**Srgap1 – SLIT-ROBO Rho GTPase-activating protein 1, Rattus norvegicus**

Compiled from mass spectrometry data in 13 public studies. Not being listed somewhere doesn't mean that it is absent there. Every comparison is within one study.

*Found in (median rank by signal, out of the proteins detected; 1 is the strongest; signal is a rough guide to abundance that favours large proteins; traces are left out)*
• cortical neurons [rank 1600 of 4700 (1 study)]
• spinal cord [rank 2300 of 7100 (1 study)]
• oligodendrocyte precursor cells [rank 2200 of 3400 (1 study)]
• glomerulus [rank 3200 of 6200 (1 study)]
• hippocampus [rank 3700 of 8000 (3 studies, 3500 to 5600)]
• heart primordium [rank 3900 of 7200 (1 study)]
• neurointermediate lobe of pituitary [rank 4600 of 7800 (1 study)]
• primitive heart tube [rank 4500 of 7100 (1 study)]
• INS-1E cells [rank 6700 of 10000 (1 study)]

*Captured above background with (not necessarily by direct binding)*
• GST-14-3-3 epsilon pull-downs from cortical neuron lysate of embryonic rats; wild-type 14-3-3 pull-down vs K49E mutant 14-3-3 pull-down, both with vehicle: quantified only in WT vehicle (n=3)

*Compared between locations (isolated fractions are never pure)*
• Rattus norvegicus INS-1E cells; cytoplasm vs total lysate: 1.7× higher (n=3)
• Rattus norvegicus; tubules vs glomeruli, after ex vivo perifusion: 13× lower (n=3)

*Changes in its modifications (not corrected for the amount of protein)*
• S1029 phosphorylation (F1M287): differentiated rat L6 myotubes; hyperosmotic stress vs untreated: 2.2× higher (n=3)
• S1032 phosphorylation (F1M287): differentiated rat L6 myotubes; hyperosmotic stress vs untreated: 4.1× higher (n=3)
• S410 phosphorylation (F1M287): differentiated rat L6 myotubes; DNP vs untreated: 3.9× higher (n=4)
• S410 phosphorylation (F1M287): differentiated rat L6 myotubes; aripiprazole vs untreated: 2.6× higher (n=4)
• S413 phosphorylation (F1M287): differentiated rat L6 myotubes; berberine vs untreated: 3.1× higher (n=4)
• S416 phosphorylation (F1M287): differentiated rat L6 myotubes; DNP vs untreated: 3.9× higher (n=4)
• S416 phosphorylation (F1M287): differentiated rat L6 myotubes; aripiprazole vs untreated: 2.8× higher (n=4)
• S816 phosphorylation (F1M287): differentiated rat L6 myotubes; DNP vs untreated: 1.8× higher (n=4)
• S816 phosphorylation (F1M287): differentiated rat L6 myotubes; aripiprazole vs untreated: 1.5× higher (n=4)
• S917 phosphorylation (F1M287): rat cardiac cells in an in vitro model of myocardial hypertrophy and fibrosis; myocardial hypertrophy and fibrosis model vs control: 1.6× higher (n=3)
• S940 phosphorylation (F1M287): differentiated rat L6 myotubes; DNP vs untreated: 1.8× higher (n=4)
• S940 phosphorylation (F1M287): differentiated rat L6 myotubes; hyperosmotic stress vs untreated: 2× higher (n=3)
• T414 phosphorylation (F1M287): differentiated rat L6 myotubes; aripiprazole vs untreated: 2.7× higher (n=4)